Drosophila melanogaster Cnx99A, Calnexin 99A, isoform A

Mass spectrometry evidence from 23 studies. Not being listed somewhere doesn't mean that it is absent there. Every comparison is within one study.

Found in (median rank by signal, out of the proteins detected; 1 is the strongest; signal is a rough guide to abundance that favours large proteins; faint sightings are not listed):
* male accessory gland	#120 of 1500 (1 study)
* S2R+ cells	#300 of 4200 (1 study)
* head	#360 of 5300 (3 studies, 260 to 810)
* testis	#440 of 5700 (1 study)
* whole body	#390 of 3100 (3 studies, 320 to 900)
* flight muscle	#440 of 2200 (1 study)
* prepupa	#820 of 6900 (1 study)
* larva	#770 of 5100 (2 studies, 580 to 950)
* embryo	#470 of 1600 (1 study)
* S2 cells (Drosophila melanogaster with Cricket paralysis virus)	#470 of 750 (2 studies, 63 to 880)
* female reproductive tract	#860 of 1700 (1 study)
* midgut	#830 of 1400 (3 studies, 520 to 840)
* S2 cells	#900 of 1400 (1 study)

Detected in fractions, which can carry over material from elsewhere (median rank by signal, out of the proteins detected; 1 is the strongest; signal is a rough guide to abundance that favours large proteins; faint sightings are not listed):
* S2 cells, lipid droplets	#110 of 4100 (1 study)
* L2-4 cells, final pellet	#180 of 3300 (1 study)
* L2-4 cells, membranes	#190 of 3900 (1 study)
* L2-4 cells, soluble nuclear extract	#360 of 3800 (1 study)
* L2-4 cells, chromatin	#570 of 3400 (1 study)
* brain, mitochondria	#460 of 2000 (1 study)
* L2-4 cells, cytoplasm	#740 of 3300 (1 study)
* Kc167 cells, nucleus	#1000 of 3600 (1 study)

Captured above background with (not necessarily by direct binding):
* NeutrAvidin pull-downs of biotinylated proteins from fat body of Drosophila melanogaster larvae 6 h after wing imaginal disc ablation; Golgi Mgat2-TurboID vs cytosolic V5-TurboID labeling: 18-fold (n=3)
* NeutrAvidin pull-downs of biotinylated proteins from fat body of Drosophila melanogaster larvae 6 h after wing imaginal disc ablation; ER BirA*G3-ER vs cytosolic V5-TurboID labeling: 8.8-fold (n=3)
* NeutrAvidin pull-downs of biotinylated proteins from fat body of Drosophila melanogaster larvae 6 h after wing imaginal disc ablation; Golgi Mgat2-TurboID vs lacZ without TurboID: 71-fold (n=3)
* NeutrAvidin pull-downs of biotinylated proteins from fat body of Drosophila melanogaster larvae 0 h after wing imaginal disc ablation; Golgi Mgat2-TurboID vs cytosolic V5-TurboID labeling: 14-fold (n=3); this study has 4 more such comparisons

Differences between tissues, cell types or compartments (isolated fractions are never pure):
* Drosophila melanogaster; jump muscle vs flight muscle: 3.1-fold higher (n=2)